## Q59FC9, Enigma homolog in Homo sapiens

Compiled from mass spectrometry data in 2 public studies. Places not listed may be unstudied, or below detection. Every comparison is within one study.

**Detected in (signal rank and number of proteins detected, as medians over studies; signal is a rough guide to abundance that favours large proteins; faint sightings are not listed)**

Mast97 cells; #3700 of 8700 (1 study)
SEM cells; #4000 of 8100 (1 study)
KCNR cells; #4300 of 8700 (1 study)
MAST109 cells; #4500 of 8700 (1 study)

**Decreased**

human SEM B-cell acute lymphoblastic leukemia cells carrying an auxin-inducible degron on CTCF; CTCF degradation by IAA (12 h) vs untreated: 1.4× (n=3)
human SEM B-cell acute lymphoblastic leukemia cells carrying an auxin-inducible degron on CTCF; CTCF degradation by IAA (24 h) vs untreated: 1.7× (n=3)
human SEM B-cell acute lymphoblastic leukemia cells carrying an auxin-inducible degron on CTCF; CTCF degradation by IAA (48 h) vs untreated: 1.8× (n=3)